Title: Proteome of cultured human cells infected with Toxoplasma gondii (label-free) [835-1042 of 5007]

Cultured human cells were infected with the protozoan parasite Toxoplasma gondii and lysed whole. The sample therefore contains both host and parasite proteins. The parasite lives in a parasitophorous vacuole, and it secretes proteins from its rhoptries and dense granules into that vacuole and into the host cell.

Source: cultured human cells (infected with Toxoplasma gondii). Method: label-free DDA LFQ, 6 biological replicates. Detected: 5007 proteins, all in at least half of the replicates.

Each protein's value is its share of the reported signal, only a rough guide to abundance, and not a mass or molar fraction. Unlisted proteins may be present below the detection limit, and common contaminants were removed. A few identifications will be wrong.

Rank	Symbol	Protein id	Description	Matched species	Amount (%)	Seen in
835	TGGT1_229480	S7V2K1	Putative calcium binding protein	Toxoplasma gondii	0.02	6/6
836	NARS1	O43776	Asparagine--tRNA ligase, cytoplasmic	Homo sapiens	0.02	6/6
837	API5	Q9BZZ5	Apoptosis inhibitor 5	Homo sapiens	0.02	6/6
838	LTA4H	P09960	Leukotriene A-4 hydrolase	Homo sapiens	0.02	6/6
839	IARS1	P41252	Isoleucine--tRNA ligase, cytoplasmic	Homo sapiens	0.02	6/6
840	PFDN6	O15212	Prefoldin subunit 6	Homo sapiens	0.02	6/6
841	TGGT1_262690	S7UYE2	Ribosomal protein RPL27	Toxoplasma gondii	0.02	6/6
842	PSMD6	Q15008	26S proteasome non-ATPase regulatory subunit 6	Homo sapiens	0.02	6/6
843	TGGT1_229670	A0A125YRX1	Ribosomal protein RPS23	Toxoplasma gondii	0.019	6/6
844	IPO5	O00410	Importin-5	Homo sapiens	0.019	6/6
845	TGGT1_215460	S7UQS1	40S ribosomal protein S24	Toxoplasma gondii	0.019	6/6
846	TGGT1_217890	A0A125YNG7	Putative alkyl hydroperoxide reductase/ Thiol specific antioxidant/ Mal allergen	Toxoplasma gondii	0.019	6/6
847	DNMT1	P26358	DNA (cytosine-5)-methyltransferase 1	Homo sapiens	0.019	6/6
848	NSF	P46459	Vesicle-fusing ATPase	Homo sapiens	0.019	6/6
849	TGGT1_233480	S7WBY8	SAG-related sequence SRS29C	Toxoplasma gondii	0.019	6/6
850	TAF15	Q92804	TATA-binding protein-associated factor 2N	Homo sapiens	0.019	6/6
851	SUCLG1	P53597	Succinate--CoA ligase [ADP/GDP-forming] subunit alpha, mitochondrial	Homo sapiens	0.019	6/6
852	SEPTIN11	Q9NVA2	Septin-11	Homo sapiens	0.019	6/6
853	TGGT1_299050	A0A125YQZ7	Ribosomal protein RPL17	Toxoplasma gondii	0.019	6/6
854	PIN1	Q13526	Peptidyl-prolyl cis-trans isomerase NIMA-interacting 1	Homo sapiens	0.019	6/6
855	NKRF	O15226	NF-kappa-B-repressing factor	Homo sapiens	0.019	6/6
856	CNN3	Q15417	Calponin-3	Homo sapiens	0.019	6/6
857	NOC3L	Q8WTT2	Nucleolar complex protein 3 homolog	Homo sapiens	0.019	6/6
858	BRIX1	Q8TDN6	Ribosome biogenesis protein BRX1 homolog	Homo sapiens	0.019	6/6
859	SNRNP40	Q96DI7	U5 small nuclear ribonucleoprotein 40 kDa protein	Homo sapiens	0.019	6/6
860	CCAR2	Q8N163	Cell cycle and apoptosis regulator protein 2	Homo sapiens	0.019	6/6
861	CTSD	P07339	Cathepsin D	Homo sapiens	0.019	6/6
862	TGGT1_300000	A0A125YRB0	Ribosomal protein RPL18	Toxoplasma gondii	0.019	6/6
863	MSH6	P52701	DNA mismatch repair protein Msh6	Homo sapiens	0.019	6/6
864	SLC1A5	Q15758	Neutral amino acid transporter B(0)	Homo sapiens	0.019	6/6
865	MAGOHB	Q96A72	Protein mago nashi homolog 2	Homo sapiens	0.019	6/6
866	NUP153	P49790	Nuclear pore complex protein Nup153	Homo sapiens	0.019	6/6
867	TGGT1_309810	A0A125YFT3	Ribosomal protein RPP2	Toxoplasma gondii	0.019	6/6
868	ALDH9A1	P49189	4-trimethylaminobutyraldehyde dehydrogenase	Homo sapiens	0.019	6/6
869	EBNA1BP2	Q99848	Probable rRNA-processing protein EBP2	Homo sapiens	0.019	6/6
870	TGGT1_238010	S7W653	Ribosomal protein RPL23A	Toxoplasma gondii	0.019	6/6
871	DDX27	Q96GQ7	Probable ATP-dependent RNA helicase DDX27	Homo sapiens	0.019	6/6
872	POLDIP3	Q9BY77	Polymerase delta-interacting protein 3	Homo sapiens	0.019	6/6
873	SEPTIN9	Q9UHD8	Septin-9	Homo sapiens	0.019	6/6
874	HMGCS1	Q01581	Hydroxymethylglutaryl-CoA synthase, cytoplasmic	Homo sapiens	0.019	6/6
875	SNX3	O60493	Sorting nexin-3	Homo sapiens	0.018	6/6
876	TGGT1_208030	A0A125YP10	Microneme protein MIC4	Toxoplasma gondii	0.018	6/6
877	ANP32B	Q92688	Acidic leucine-rich nuclear phosphoprotein 32 family member B	Homo sapiens	0.018	6/6
878	POP1	Q99575	Ribonucleases P/MRP protein subunit POP1	Homo sapiens	0.018	6/6
879	TGGT1_288360	A0A125YPX8	Tryptophan--tRNA ligase, cytoplasmic	Toxoplasma gondii	0.018	6/6
880	RRP15	Q9Y3B9	RRP15-like protein	Homo sapiens	0.018	6/6
881	GATD3	H7C2G3	Glutamine amidotransferase class 1 domain containing 3	Homo sapiens	0.018	6/6
882	USO1	O60763	General vesicular transport factor p115	Homo sapiens	0.018	6/6
883	TGGT1_297060	S7UKZ1	Phosphoglycerate mutase	Toxoplasma gondii	0.018	6/6
884	SH3GL1	Q99961	Endophilin-A2	Homo sapiens	0.018	6/6
885	PDAP1	Q13442	28 kDa heat- and acid-stable phosphoprotein	Homo sapiens	0.018	6/6
886	MRPS9	P82933	Small ribosomal subunit protein uS9m	Homo sapiens	0.018	6/6
887	ALDH7A1	P49419	Alpha-aminoadipic semialdehyde dehydrogenase	Homo sapiens	0.018	6/6
888	BCAS2	O75934	Pre-mRNA-splicing factor SPF27	Homo sapiens	0.018	6/6
889	MRPL11	Q9Y3B7	Large ribosomal subunit protein uL11m	Homo sapiens	0.018	6/6
890	TGGT1_226410	S7UX25	EF-1 guanine nucleotide exchange domain-containing protein	Toxoplasma gondii	0.018	6/6
891	TGGT1_310490	A0A125YTM1	Ribosomal protein RPL27A	Toxoplasma gondii	0.018	6/6
892	HNRNPH2	P55795	Heterogeneous nuclear ribonucleoprotein H2	Homo sapiens	0.018	6/6
893	ANXA11	P50995	Annexin A11	Homo sapiens	0.018	6/6
894	COX6B1	P14854	Cytochrome c oxidase subunit 6B1	Homo sapiens	0.018	6/6
895	HMGA1	P17096	High mobility group protein HMG-I/HMG-Y	Homo sapiens	0.018	6/6
896	HSPA4L	O95757	Heat shock 70 kDa protein 4L	Homo sapiens	0.018	6/6
897	EDC4	Q6P2E9	Enhancer of mRNA-decapping protein 4	Homo sapiens	0.018	6/6
898	UBA52	P62987	Ubiquitin-ribosomal protein eL40 fusion protein	Homo sapiens	0.018	6/6
899	YTHDC1	J3QR07	YTH domain-containing family protein	Homo sapiens	0.018	6/6
900	UQCRH	P07919	Cytochrome b-c1 complex subunit 6, mitochondrial	Homo sapiens	0.018	6/6
901	CHTOP	Q9Y3Y2	Chromatin target of PRMT1 protein	Homo sapiens	0.018	6/6
902	TGGT1_247520	S7V1J0	Transmembrane protein	Toxoplasma gondii	0.018	6/6
903	ATP1B3	P54709	Sodium/potassium-transporting ATPase subunit beta-3	Homo sapiens	0.018	6/6
904	DNAJA2	O60884	DnaJ homolog subfamily A member 2	Homo sapiens	0.018	6/6
905	TGGT1_249900	A0A125YLS5	ADP/ATP translocase	Toxoplasma gondii	0.018	6/6
906	TGGT1_410360	S7ULN4	Putative transmembrane protein	Toxoplasma gondii	0.018	6/6
907	JPT2	Q9H910	Jupiter microtubule associated homolog 2	Homo sapiens	0.018	6/6
908	TGGT1_295350	A0A125YXT7	Nucleoside diphosphate kinase	Toxoplasma gondii	0.018	6/6
909	PSMA4	P25789	Proteasome subunit alpha type-4	Homo sapiens	0.018	6/6
910	ETF1	P62495	Eukaryotic peptide chain release factor subunit 1	Homo sapiens	0.018	6/6
911	TGGT1_229250A	S7V393	Ribosomal protein RPL28	Toxoplasma gondii	0.017	6/6
912	TOMM34	Q15785	Mitochondrial import receptor subunit TOM34	Homo sapiens	0.017	6/6
913	CALU	O43852	Calumenin	Homo sapiens	0.017	6/6
914	RAVER1	Q8IY67	Ribonucleoprotein PTB-binding 1	Homo sapiens	0.017	6/6
915	GRSF1	Q12849	G-rich sequence factor 1	Homo sapiens	0.017	6/6
916	NPC1	O15118	NPC intracellular cholesterol transporter 1	Homo sapiens	0.017	4/6
917	SRPRB	Q9Y5M8	Signal recognition particle receptor subunit beta	Homo sapiens	0.017	6/6
918	SMARCC1	Q92922	SWI/SNF complex subunit SMARCC1	Homo sapiens	0.017	6/6
919	PAFAH1B2	P68402	Platelet-activating factor acetylhydrolase IB subunit alpha2	Homo sapiens	0.017	6/6
920	ATP5F1C	P36542	ATP synthase F(1) complex subunit gamma, mitochondrial	Homo sapiens	0.017	6/6
921	PNPT1	Q8TCS8	Polyribonucleotide nucleotidyltransferase 1, mitochondrial	Homo sapiens	0.017	6/6
922	PFKM	P08237	ATP-dependent 6-phosphofructokinase, muscle type	Homo sapiens	0.017	6/6
923	TGGT1_263300	A0A125YUJ9	Eukaryotic porin protein	Toxoplasma gondii	0.017	6/6
924	TGGT1_205250	A0A125YQA8	Rhoptry protein ROP18	Toxoplasma gondii	0.017	6/6
925	STAU1	O95793	Double-stranded RNA-binding protein Staufen homolog 1	Homo sapiens	0.017	6/6
926	LUC7L3	O95232	Luc7-like protein 3	Homo sapiens	0.017	6/6
927	RCN1	Q15293	Reticulocalbin-1	Homo sapiens	0.017	6/6
928	TIMM13	Q9Y5L4	Mitochondrial import inner membrane translocase subunit Tim13	Homo sapiens	0.017	6/6
929	TGGT1_228670	S7UX72	C2H2-type domain-containing protein	Toxoplasma gondii	0.017	5/6
930	PSMB5	P28074	Proteasome subunit beta type-5	Homo sapiens	0.017	6/6
931	YLPM1	P49750	YLP motif-containing protein 1	Homo sapiens	0.017	6/6
932	MACROH2A2	Q9P0M6	Core histone macro-H2A.2	Homo sapiens	0.017	6/6
933	TGGT1_291890	S7VXI3	Microneme protein MIC1	Toxoplasma gondii	0.017	6/6
934	GLUL	P15104	Glutamine synthetase	Homo sapiens	0.017	6/6
935	HTATSF1	O43719	17S U2 SnRNP complex component HTATSF1	Homo sapiens	0.017	6/6
936	GLRX3	O76003	Glutaredoxin-3	Homo sapiens	0.017	6/6
937	WBP11	Q9Y2W2	WW domain-binding protein 11	Homo sapiens	0.017	6/6
938	ELAC2	Q9BQ52	Zinc phosphodiesterase ELAC protein 2	Homo sapiens	0.017	6/6
939	EWSR1	Q01844	RNA-binding protein EWS	Homo sapiens	0.017	6/6
940	IDH3B	O43837	Isocitrate dehydrogenase [NAD] subunit beta, mitochondrial	Homo sapiens	0.017	6/6
941	NAA50	Q9GZZ1	N-alpha-acetyltransferase 50	Homo sapiens	0.017	6/6
942	SGTA	O43765	Small glutamine-rich tetratricopeptide repeat-containing protein alpha	Homo sapiens	0.017	6/6
943	STUB1	Q9UNE7	E3 ubiquitin-protein ligase CHIP	Homo sapiens	0.017	6/6
944	MRPL15	Q9P015	Large ribosomal subunit protein uL15m	Homo sapiens	0.017	6/6
945	SDHB	P21912	Succinate dehydrogenase [ubiquinone] iron-sulfur subunit, mitochondrial	Homo sapiens	0.017	6/6
946	RAD50	Q92878	DNA repair protein RAD50	Homo sapiens	0.017	6/6
947	TMA16	Q96EY4	Translation machinery-associated protein 16	Homo sapiens	0.017	6/6
948	NDUFS3	O75489	NADH dehydrogenase [ubiquinone] iron-sulfur protein 3, mitochondrial	Homo sapiens	0.017	6/6
949	AIMP2	Q13155	Aminoacyl tRNA synthase complex-interacting multifunctional protein 2	Homo sapiens	0.017	6/6
950	UBXN1	Q04323	UBX domain-containing protein 1	Homo sapiens	0.017	6/6
951	CHORDC1	Q9UHD1	Cysteine and histidine-rich domain-containing protein 1	Homo sapiens	0.017	6/6
952	NUP93	Q8N1F7	Nuclear pore complex protein Nup93	Homo sapiens	0.017	6/6
953	TGGT1_242330	A0A125YNF8	Ribosomal protein RPS5	Toxoplasma gondii	0.017	6/6
954	EIF2A	Q9BY44	Eukaryotic translation initiation factor 2A	Homo sapiens	0.017	6/6
955	GNB1	P62873	Guanine nucleotide-binding protein G(I)/G(S)/G(T) subunit beta-1	Homo sapiens	0.017	6/6
956	NUP50	Q9UKX7	Nuclear pore complex protein Nup50	Homo sapiens	0.016	6/6
957	CTNND1	O60716	Catenin delta-1	Homo sapiens	0.016	6/6
958	PNP	P00491	Purine nucleoside phosphorylase	Homo sapiens	0.016	6/6
959	ATP6V0A1	Q93050	V-type proton ATPase 116 kDa subunit a 1	Homo sapiens	0.016	6/6
960	IARS2	Q9NSE4	Isoleucine--tRNA ligase, mitochondrial	Homo sapiens	0.016	6/6
961	TGGT1_363030	A0A125YM50	Rhoptry protein ROP8	Toxoplasma gondii	0.016	6/6
962	WDR43	Q15061	WD repeat-containing protein 43	Homo sapiens	0.016	6/6
963	UBQLN1	Q9UMX0	Ubiquilin-1	Homo sapiens	0.016	6/6
964	UBE2M	P61081	NEDD8-conjugating enzyme Ubc12	Homo sapiens	0.016	6/6
965	BOP1	Q14137	Ribosome biogenesis protein BOP1	Homo sapiens	0.016	6/6
966	TGGT1_266070	A0A125YYY2	Ribosomal protein RPL31	Toxoplasma gondii	0.016	6/6
967	TGGT1_309210	S7W128	Putative peroxiredoxin 6	Toxoplasma gondii	0.016	6/6
968	PCNP	Q8WW12	PEST proteolytic signal-containing nuclear protein	Homo sapiens	0.016	6/6
969	TGGT1_316400B	S7UL74	Tubulin alpha chain	Toxoplasma gondii	0.016	6/6
970	DNTTIP2	Q5QJE6	Deoxynucleotidyltransferase terminal-interacting protein 2	Homo sapiens	0.016	6/6
971	PUM1	Q14671	Pumilio homolog 1	Homo sapiens	0.016	6/6
972	POLR2A	P24928	DNA-directed RNA polymerase II subunit RPB1	Homo sapiens	0.016	6/6
973	DDX6	P26196	Probable ATP-dependent RNA helicase DDX6	Homo sapiens	0.016	6/6
974	RNF40	O75150	E3 ubiquitin-protein ligase BRE1B	Homo sapiens	0.016	6/6
975	MRPS23	Q9Y3D9	Small ribosomal subunit protein mS23	Homo sapiens	0.016	6/6
976	DYNC1LI1	Q9Y6G9	Cytoplasmic dynein 1 light intermediate chain 1	Homo sapiens	0.016	6/6
977	HADH	Q16836	Hydroxyacyl-coenzyme A dehydrogenase, mitochondrial	Homo sapiens	0.016	6/6
978	ANP32E	Q9BTT0	Acidic leucine-rich nuclear phosphoprotein 32 family member E	Homo sapiens	0.016	6/6
979	TMA7	Q9Y2S6	Translation machinery-associated protein 7	Homo sapiens	0.016	6/6
980	RAD23B	P54727	UV excision repair protein RAD23 homolog B	Homo sapiens	0.016	6/6
981	SMU1	Q2TAY7	WD40 repeat-containing protein SMU1	Homo sapiens	0.016	6/6
982	TGGT1_261950	A0A125YYY4	ATP synthase subunit beta	Toxoplasma gondii	0.016	6/6
983	TPM4	P67936	Tropomyosin alpha-4 chain	Homo sapiens	0.016	6/6
984	TGGT1_216860	A0A125YNR1	RNA helicase	Toxoplasma gondii	0.016	6/6
985	TGGT1_295110	A0A125YJ16	Rhoptry protein ROP7	Toxoplasma gondii	0.016	6/6
986	TGGT1_267400	A0A125YTP3	Ribosomal protein RPL32	Toxoplasma gondii	0.016	6/6
987	ENSA	O43768	Alpha-endosulfine	Homo sapiens	0.016	6/6
988	TSR1	Q2NL82	Pre-rRNA-processing protein TSR1 homolog	Homo sapiens	0.016	6/6
989	CLNS1A	P54105	Methylosome subunit pICln	Homo sapiens	0.016	6/6
990	TGGT1_212290	S7UVX4	Ribosomal protein RPS19	Toxoplasma gondii	0.016	6/6
991	AHSA1	O95433	Activator of 90 kDa heat shock protein ATPase homolog 1	Homo sapiens	0.016	6/6
992	PRPF3	O43395	U4/U6 small nuclear ribonucleoprotein Prp3	Homo sapiens	0.016	6/6
993	DLAT	P10515	Dihydrolipoyllysine-residue acetyltransferase component of pyruvate dehydrogenase complex, mitochondrial	Homo sapiens	0.016	6/6
994	NDUFB10	O96000	NADH dehydrogenase [ubiquinone] 1 beta subcomplex subunit 10	Homo sapiens	0.016	6/6
995	RDX	P35241	Radixin	Homo sapiens	0.016	6/6
996	SBDS	Q9Y3A5	Ribosome maturation protein SBDS	Homo sapiens	0.016	6/6
997	FSCN1	Q16658	Fascin	Homo sapiens	0.016	6/6
998	TNPO1	Q92973	Transportin-1	Homo sapiens	0.016	6/6
999	DDX54	Q8TDD1	ATP-dependent RNA helicase DDX54	Homo sapiens	0.016	6/6
1000	TGGT1_215220	S7W531	Uncharacterized protein	Toxoplasma gondii	0.016	6/6
1001	SUMO1	P63165	Small ubiquitin-related modifier 1	Homo sapiens	0.016	6/6
1002	TGGT1_230940	S7V277	Uncharacterized protein	Toxoplasma gondii	0.016	6/6
1003	NUP98	P52948	Nuclear pore complex protein Nup98-Nup96	Homo sapiens	0.016	6/6
1004	ATP6V1B2	P21281	V-type proton ATPase subunit B, brain isoform	Homo sapiens	0.015	6/6
1005	GFM1	Q96RP9	Elongation factor G, mitochondrial	Homo sapiens	0.015	6/6
1006	PFDN5	Q99471	Prefoldin subunit 5	Homo sapiens	0.015	6/6
1007	PRMT5	O14744	Protein arginine N-methyltransferase 5	Homo sapiens	0.015	6/6
1008	TCEA1	P23193	Transcription elongation factor A protein 1	Homo sapiens	0.015	6/6
1009	FXR1	P51114	RNA-binding protein FXR1	Homo sapiens	0.015	6/6
1010	TGGT1_205340	A0A125YN62	40S ribosomal protein S12	Toxoplasma gondii	0.015	6/6
1011	TGGT1_267060	S7VPP6	Ribosomal protein RPL14	Toxoplasma gondii	0.015	6/6
1012	YTHDF2	Q9Y5A9	YTH domain-containing family protein 2	Homo sapiens	0.015	6/6
1013	UTP18	Q9Y5J1	U3 small nucleolar RNA-associated protein 18 homolog	Homo sapiens	0.015	6/6
1014	MYL12A/MYL12B	P19105	Myosin regulatory light chain 12A	Homo sapiens	0.015	6/6
1015	RAB5C	P51148	Ras-related protein Rab-5C	Homo sapiens	0.015	6/6
1016	NAMPT	P43490	Nicotinamide phosphoribosyltransferase	Homo sapiens	0.015	6/6
1017	GCN1	Q92616	Stalled ribosome sensor GCN1	Homo sapiens	0.015	6/6
1018	COPB2	P35606	Coatomer subunit beta'	Homo sapiens	0.015	6/6
1019	TGGT1_264660	S7VP87	SAG-related sequence SRS44	Toxoplasma gondii	0.015	6/6
1020	RAP1B/RAP1BL	P61224	Ras-related protein Rap-1b	Homo sapiens	0.015	6/6
1021	EIF6	P56537	Eukaryotic translation initiation factor 6	Homo sapiens	0.015	6/6
1022	RBM26	Q5T8P6	RNA-binding protein 26	Homo sapiens	0.015	6/6
1023	TGGT1_293690	S7UIQ6	Profilin	Toxoplasma gondii	0.015	6/6
1024	TUBB2B	Q9BVA1	Tubulin beta-2B chain	Homo sapiens	0.015	6/6
1025	SNRPE	P62304	Small nuclear ribonucleoprotein E	Homo sapiens	0.015	6/6
1026	AFG3L2	Q9Y4W6	Mitochondrial inner membrane m-AAA protease component AFG3L2	Homo sapiens	0.015	6/6
1027	PSMA3	P25788	Proteasome subunit alpha type-3	Homo sapiens	0.015	6/6
1028	NANS	Q9NR45	N-acetylneuraminate-9-phosphate synthase	Homo sapiens	0.015	6/6
1029	TIMM50	Q3ZCQ8	Mitochondrial import inner membrane translocase subunit TIM50	Homo sapiens	0.015	6/6
1030	PITRM1	Q5JRX3	Presequence protease, mitochondrial	Homo sapiens	0.015	6/6
1031	TXNRD1	Q16881	Thioredoxin reductase 1, cytoplasmic	Homo sapiens	0.015	6/6
1032	CTNNA1	P35221	Catenin alpha-1	Homo sapiens	0.015	6/6
1033	SEC31A	O94979	Protein transport protein Sec31A	Homo sapiens	0.015	6/6
1034	PRKAR2A	P13861	cAMP-dependent protein kinase type II-alpha regulatory subunit	Homo sapiens	0.015	6/6
1035	NDUFA5	Q16718	NADH dehydrogenase [ubiquinone] 1 alpha subcomplex subunit 5	Homo sapiens	0.015	6/6
1036	SUPT6H	Q7KZ85	Transcription elongation factor SPT6	Homo sapiens	0.015	6/6
1037	RAC1	P63000	Ras-related C3 botulinum toxin substrate 1	Homo sapiens	0.015	6/6
1038	TGGT1_260260	A0A125YWZ1	Ribosomal protein RPP1	Toxoplasma gondii	0.015	6/6
1039	HDDC2	Q7Z4H3	5'-deoxynucleotidase HDDC2	Homo sapiens	0.015	6/6
1040	SYAP1	Q96A49	Synapse-associated protein 1	Homo sapiens	0.015	6/6
1041	TGGT1_226250	A0A125YSI6	RNA helicase	Toxoplasma gondii	0.015	6/6
1042	NUDT5	Q9UKK9	ADP-sugar pyrophosphatase	Homo sapiens	0.015	6/6